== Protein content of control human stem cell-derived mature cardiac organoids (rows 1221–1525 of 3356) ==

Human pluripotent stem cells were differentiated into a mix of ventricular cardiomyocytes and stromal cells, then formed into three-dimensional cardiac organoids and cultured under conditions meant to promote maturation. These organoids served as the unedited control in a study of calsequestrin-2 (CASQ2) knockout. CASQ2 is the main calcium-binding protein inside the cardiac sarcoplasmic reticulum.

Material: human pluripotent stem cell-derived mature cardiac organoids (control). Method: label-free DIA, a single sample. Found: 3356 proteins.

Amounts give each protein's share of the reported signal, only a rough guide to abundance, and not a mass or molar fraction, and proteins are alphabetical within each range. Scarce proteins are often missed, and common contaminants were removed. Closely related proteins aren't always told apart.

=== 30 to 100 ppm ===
gene,protein name
ABHD11,sn-1-specific diacylglycerol lipase ABHD11
ABHD12,Lysophosphatidylserine lipase ABHD12
ACADSB,"Short/branched chain specific acyl-CoA dehydrogenase, mitochondrial"
ACIN1,Apoptotic chromatin condensation inducer in the nucleus
ACLY,ATP-citrate synthase
ACSF2,"Medium-chain acyl-CoA ligase ACSF2, mitochondrial"
ADD3,Gamma-adducin
AGK,"Acylglycerol kinase, mitochondrial"
AGPS,"Alkyldihydroxyacetonephosphate synthase, peroxisomal"
AHSA1,Activator of 90 kDa heat shock protein ATPase homolog 1
ALCAM,CD166 antigen
ALDH18A1,Delta-1-pyrroline-5-carboxylate synthase
ALDH1A1,Aldehyde dehydrogenase 1A1
AMT,"Aminomethyltransferase, mitochondrial"
ANKFY1,Rabankyrin-5
ANXA1,Annexin A1
AP2M1,AP-2 complex subunit mu
APEH,Acylamino-acid-releasing enzyme
APP,Amyloid-beta precursor protein
APRT,Adenine phosphoribosyltransferase
ARCN1,Coatomer subunit delta
ARPC1A,Actin-related protein 2/3 complex subunit 1A
ATAD3B,ATPase family AAA domain-containing protein 3B
ATIC,Bifunctional purine biosynthesis protein ATIC
ATPAF2,ATP synthase mitochondrial F1 complex assembly factor 2
ATXN2L,Ataxin-2-like protein
BASP1,Brain acid soluble protein 1
BCLAF1,Bcl-2-associated transcription factor 1
BGN,Biglycan
BHMT,Betaine--homocysteine S-methyltransferase 1
BMP5,Bone morphogenetic protein 5
CAST,Calpastatin
CBX1,Chromobox protein homolog 1
CCAR1,Cell division cycle and apoptosis regulator protein 1
CCDC47,PAT complex subunit CCDC47
CD276,CD276 antigen
CELF2,CUGBP Elav-like family member 2
CENPV,Centromere protein V
CKMT1A,"Creatine kinase U-type, mitochondrial"
CLPP,"ATP-dependent Clp protease proteolytic subunit, mitochondrial"
CLTB,Clathrin light chain B
CNBP,CCHC-type zinc finger nucleic acid binding protein
CNDP2,Cytosolic non-specific dipeptidase
COMTD1,Catechol O-methyltransferase domain-containing protein 1
COPB2,Coatomer subunit beta'
COPG1,Coatomer subunit gamma-1
COPS5,COP9 signalosome complex subunit 5
COQ9,"Ubiquinone biosynthesis protein COQ9, mitochondrial"
CORO6,Coronin-6
COX20,"Cytochrome c oxidase assembly protein COX20, mitochondrial"
CRMP1,Dihydropyrimidinase-related protein 1
CSE1L,Exportin-2
CSNK2A1,Casein kinase II subunit alpha
CTSZ,Cathepsin Z
CUL1,Cullin-1
CXCL12,Stromal cell-derived factor 1
DCAF7,DDB1- and CUL4-associated factor 7
DDX21,Nucleolar RNA helicase 2
DDX6,Probable ATP-dependent RNA helicase DDX6
DHRS4,Dehydrogenase/reductase SDR family member 4
DIP2B,Disco-interacting protein 2 homolog B
DNAJA1,DnaJ homolog subfamily A member 1
DNAJA3,"DnaJ homolog subfamily A member 3, mitochondrial"
DNAJA4,DnaJ homolog subfamily A member 4
DNAJB4,DnaJ homolog subfamily B member 4
DNAJC11,DnaJ homolog subfamily C member 11
DNAJC3,DnaJ homolog subfamily C member 3
DNM1L,Dynamin-1-like protein
DYNC1I2,Cytoplasmic dynein 1 intermediate chain 2
DYNC1LI1,Cytoplasmic dynein 1 light intermediate chain 1
DYNLRB1,Dynein light chain roadblock-type 1
EBP,"3-beta-hydroxysteroid-Delta(8),Delta(7)-isomerase"
EEA1,Early endosome antigen 1
EIF1AY,"Eukaryotic translation initiation factor 1A, Y-chromosomal"
EIF2S1,Eukaryotic translation initiation factor 2 subunit 1
EIF3D,Eukaryotic translation initiation factor 3 subunit D
EIF3I,Eukaryotic translation initiation factor 3 subunit I
EIF4E,Eukaryotic translation initiation factor 4E
EIF4G1,Eukaryotic translation initiation factor 4 gamma 1
EIF4H,Eukaryotic translation initiation factor 4H
EIF5B,Eukaryotic translation initiation factor 5B
ENDOG,"Endonuclease G, mitochondrial"
ESYT1,Extended synaptotagmin-1
ETF1,Eukaryotic peptide chain release factor subunit 1
ETFDH,"Electron transfer flavoprotein-ubiquinone oxidoreductase, mitochondrial"
ETHE1,"Persulfide dioxygenase ETHE1, mitochondrial"
EXOC5,Exocyst complex component 5
FARSA,Phenylalanine--tRNA ligase alpha subunit
FECH,"Ferrochelatase, mitochondrial"
FKBP1A,Peptidyl-prolyl cis-trans isomerase FKBP1A
FKBP4,Peptidyl-prolyl cis-trans isomerase FKBP4
FLII,Protein flightless-1 homolog
G3BP1,Ras GTPase-activating protein-binding protein 1
G3BP2,Ras GTPase-activating protein-binding protein 2
GAR1,H/ACA ribonucleoprotein complex subunit 1
GHITM,Growth hormone-inducible transmembrane protein
GLG1,Golgi apparatus protein 1
GLRX5,"Glutaredoxin-related protein 5, mitochondrial"
GLS,"Glutaminase kidney isoform, mitochondrial"
GM2A,Ganglioside GM2 activator
GMFB,Glia maturation factor beta
GNG12,Guanine nucleotide-binding protein G(I)/G(S)/G(O) subunit gamma-12
GNS,N-acetylglucosamine-6-sulfatase
GOLGB1,Golgin subfamily B member 1
GPX8,Probable glutathione peroxidase 8
GRPEL1,"GrpE protein homolog 1, mitochondrial"
GSK3B,Glycogen synthase kinase-3 beta
GSTM3,Glutathione S-transferase Mu 3
HCFC1,Host cell factor 1
HDHD5,Haloacid dehalogenase-like hydrolase domain-containing 5
HINT1,Adenosine 5'-monophosphoramidase HINT1
HLA-A,"HLA class I histocompatibility antigen, A alpha chain"
HMGN5,High mobility group nucleosome-binding domain-containing protein 5
HSD17B8,(3R)-3-hydroxyacyl-CoA dehydrogenase
HSPB3,Heat shock protein beta-3
HSPH1,Heat shock protein 105 kDa
KCTD12,BTB/POZ domain-containing protein KCTD12
KGD4,Alpha-ketoglutarate dehydrogenase component 4
KHDRBS3,"KH domain-containing, RNA-binding, signal transduction-associated protein 3"
KLC1,Kinesin light chain 1
KLHL41,Kelch-like protein 41
KPNA3,Importin subunit alpha-4
LAMB2,Laminin subunit beta-2
LAMP2,Lysosome-associated membrane glycoprotein 2
LANCL1,Glutathione S-transferase LANCL1
LASP1,LIM and SH3 domain protein 1
LEMD3,Inner nuclear membrane protein Man1
LGI2,Leucine-rich repeat LGI family member 2
LMOD2,Leiomodin-2
LNPK,Endoplasmic reticulum junction formation protein lunapark
LTA4H,Leukotriene A-4 hydrolase
LUC7L2,Putative RNA-binding protein Luc7-like 2
MAP1B,Microtubule-associated protein 1B
MAP1LC3B2/MAP1LC3B,Microtubule-associated protein 1 light chain 3 beta 2
MAP3K20,Mitogen-activated protein kinase kinase kinase 20
MAVS,Mitochondrial antiviral-signaling protein
MCAM,Cell surface glycoprotein MUC18
MCM2,DNA replication licensing factor MCM2
MCM3,DNA replication licensing factor MCM3
MCM4,DNA replication licensing factor MCM4
MCM6,DNA replication licensing factor MCM6
ME2,"NAD-dependent malic enzyme, mitochondrial"
MECP2,Methyl-CpG-binding protein 2
MFAP2,Microfibrillar-associated protein 2
MIX23,Protein MIX23
MOB4,MOB-like protein phocein
MPC2,Mitochondrial pyruvate carrier 2
MPDU1,Mannose-P-dolichol utilization defect 1 protein
MPST,3-mercaptopyruvate sulfurtransferase
MRPL11,Large ribosomal subunit protein uL11m
MRPL13,Large ribosomal subunit protein uL13m
MRPL14,Large ribosomal subunit protein uL14m
MRPL16,Large ribosomal subunit protein uL16m
MRPL17,Large ribosomal subunit protein bL17m
MRPL24,Large ribosomal subunit protein uL24m
MRPL27,Large ribosomal subunit protein bL27m
MRPL43,Large ribosomal subunit protein mL43
MRPL44,Large ribosomal subunit protein mL44
MRPL46,Large ribosomal subunit protein mL46
MRPL47,Large ribosomal subunit protein uL29m
MRPL49,Large ribosomal subunit protein mL49
MRPL53,Large ribosomal subunit protein mL53
MRPS11,Small ribosomal subunit protein uS11m
MRPS17,Small ribosomal subunit protein uS17m
MRPS24,Small ribosomal subunit protein uS3m
MRPS28,Small ribosomal subunit protein bS1m
MRPS6,Small ribosomal subunit protein bS6m
MRPS7,Small ribosomal subunit protein uS7m
MRRF,"Ribosome-recycling factor, mitochondrial"
MT-ND4,NADH-ubiquinone oxidoreductase chain 4
MTCH1,Mitochondrial carrier homolog 1
MTDH,Protein LYRIC
MTPN,Myotrophin
MTX1,Metaxin-1
MYADM,Myeloid-associated differentiation marker
MYOZ1,Myozenin-1
MYZAP,Myocardial zonula adherens protein
NANS,N-acetylneuraminate-9-phosphate synthase
NAXE,NAD(P)H-hydrate epimerase
NCBP1,Nuclear cap-binding protein subunit 1
NDRG2,Protein NDRG2
NDUFA7,NADH dehydrogenase [ubiquinone] 1 alpha subcomplex subunit 7
NDUFAB1,"Acyl carrier protein, mitochondrial"
NDUFAF3,NADH dehydrogenase [ubiquinone] 1 alpha subcomplex assembly factor 3
NDUFAF4,NADH dehydrogenase [ubiquinone] 1 alpha subcomplex assembly factor 4
NDUFAF7,"Protein arginine methyltransferase NDUFAF7, mitochondrial"
NDUFB6,NADH dehydrogenase [ubiquinone] 1 beta subcomplex subunit 6
NDUFS6,"NADH dehydrogenase [ubiquinone] iron-sulfur protein 6, mitochondrial"
NFU1,"NFU1 iron-sulfur cluster scaffold homolog, mitochondrial"
NOMO3/NOMO1/NOMO2,BOS complex subunit NOMO3
NRAS,GTPase NRas
NSFL1C,NSFL1 cofactor p47
NUDT5,ADP-sugar pyrophosphatase
NUP93,Nuclear pore complex protein Nup93
NUTF2,Nuclear transport factor 2
OLA1,Obg-like ATPase 1
OSBPL8,Oxysterol-binding protein-related protein 8
OXSR1,Serine/threonine-protein kinase OSR1
P4HA1,Prolyl 4-hydroxylase subunit alpha-1
PABPN1,Polyadenylate-binding protein 2
PAFAH1B1,Platelet-activating factor acetylhydrolase IB subunit beta
PBXIP1,Pre-B-cell leukemia transcription factor-interacting protein 1
PCK2,"Phosphoenolpyruvate carboxykinase [GTP], mitochondrial"
PDCD5,Programmed cell death protein 5
PDCD6,Programmed cell death protein 6
PDS5B,Sister chromatid cohesion protein PDS5 homolog B
PELP1,"Proline-, glutamic acid- and leucine-rich protein 1"
PFDN2,Prefoldin subunit 2
PFN2,Profilin-2
PITPNB,Phosphatidylinositol transfer protein beta isoform
PLOD1,"Procollagen-lysine,2-oxoglutarate 5-dioxygenase 1"
PLS3,Plastin-3
PLXNA4,Plexin-A4
PMPCB,Mitochondrial-processing peptidase subunit beta
PPA2,"Inorganic pyrophosphatase 2, mitochondrial"
PPP1CA,Serine/threonine-protein phosphatase PP1-alpha catalytic subunit
PPP4C,Serine/threonine-protein phosphatase 4 catalytic subunit
PRAF2,PRA1 family protein 2
PREP,Prolyl endopeptidase
PRKACB,cAMP-dependent protein kinase catalytic subunit beta
PRKAR2B,cAMP-dependent protein kinase type II-beta regulatory subunit
PRMT5,Protein arginine N-methyltransferase 5
PROS1,Vitamin K-dependent protein S
PRRC2A,Protein PRRC2A
PSIP1,PC4 and SFRS1-interacting protein
PSMA3,Proteasome subunit alpha type-3
PSMB4,Proteasome subunit beta type-4
PSMB5,Proteasome subunit beta type-5
PTPN21,Tyrosine-protein phosphatase non-receptor type 21
PUF60,Poly(U)-binding-splicing factor PUF60
QPRT,Nicotinate-nucleotide pyrophosphorylase [carboxylating]
RAB18,Ras-related protein Rab-18
RAB5B,Ras-related protein Rab-5B
RAD23B,UV excision repair protein RAD23 homolog B
RANBP1,Ran-specific GTPase-activating protein
RAP1B,Ras-related protein Rap-1b
RBM4,RNA-binding protein 4
RBPMS,RNA-binding protein with multiple splicing
REEP5,Receptor expression-enhancing protein 5
RHOT1,Mitochondrial Rho GTPase 1
RNMT,mRNA cap guanine-N(7) methyltransferase
RO60,RNA-binding protein RO60
RPA3,Replication protein A 14 kDa subunit
RPS4Y1,"Small ribosomal subunit protein eS4, Y isoform 1"
RRAS,Ras-related protein R-Ras
RRM1,Ribonucleoside-diphosphate reductase large subunit
RSL1D1,Ribosomal L1 domain-containing protein 1
SARS2,"Serine--tRNA ligase, mitochondrial"
SCO1,"Protein SCO1 homolog, mitochondrial"
SCRIB,Protein scribble homolog
SEC24C,Protein transport protein Sec24C
SEC61A1,Protein transport protein Sec61 subunit alpha isoform 1
SEPTIN10,Septin-10
SEPTIN11,Septin-11
SF1,Splicing factor 1
SH3GLB1,Endophilin-B1
SIRT3,"NAD-dependent protein deacetylase sirtuin-3, mitochondrial"
SLC4A1AP,Kanadaptin
SMC3,Structural maintenance of chromosomes protein 3
SMG8,Nonsense-mediated mRNA decay factor SMG8
SNRNP40,U5 small nuclear ribonucleoprotein 40 kDa protein
SNRPC,U1 small nuclear ribonucleoprotein C
SNX18,Sorting nexin-18
SPCS3,Signal peptidase complex subunit 3
SPRYD4,SPRY domain-containing protein 4
SPTB,"Spectrin beta chain, erythrocytic"
SRPRB,Signal recognition particle receptor subunit beta
STAT1,Signal transducer and activator of transcription 1-alpha/beta
STRAP,Serine-threonine kinase receptor-associated protein
STT3A,Dolichyl-diphosphooligosaccharide--protein glycosyltransferase subunit STT3A
SYNGR2,Synaptogyrin-2
SYNM,Synemin
TACO1,Translational activator of cytochrome c oxidase 1
TAGLN,Transgelin
TFG,Protein TFG
TIMM50,Mitochondrial import inner membrane translocase subunit TIM50
TIMM9,Mitochondrial import inner membrane translocase subunit Tim9
TJP1,Tight junction protein 1
TJP2,Tight junction protein 2
TKT,Transketolase
TM9SF2,Transmembrane 9 superfamily member 2
TMED1,Transmembrane emp24 domain-containing protein 1
TMEM109,Voltage-gated monoatomic cation channel TMEM109
TMEM192,Transmembrane protein 192
TMEM43,Transmembrane protein 43
TMX3,Protein disulfide-isomerase TMX3
TOR1AIP1,Torsin-1A-interacting protein 1
TP53BP1,TP53-binding protein 1
TPR,Nucleoprotein TPR
TUBAL3,Tubulin alpha chain-like 3
TXN2,"Thioredoxin, mitochondrial"
TXNDC5,Thioredoxin domain-containing protein 5
TXNL1,Thioredoxin-like protein 1
UGGT1,UDP-glucose:glycoprotein glucosyltransferase 1
UPF1,Regulator of nonsense transcripts 1
USP10,Ubiquitin carboxyl-terminal hydrolase 10
USP28,Ubiquitin carboxyl-terminal hydrolase 28
VAPB,Vesicle-associated membrane protein-associated protein B/C
WDR77,Methylosome protein WDR77
XPNPEP1,Xaa-Pro aminopeptidase 1
XPO1,Exportin-1
XPO7,Exportin-7
XRN2,5'-3' exoribonuclease 2
YARS1,"Tyrosine--tRNA ligase, cytoplasmic"
ZNF207,BUB3-interacting and GLEBS motif-containing protein ZNF207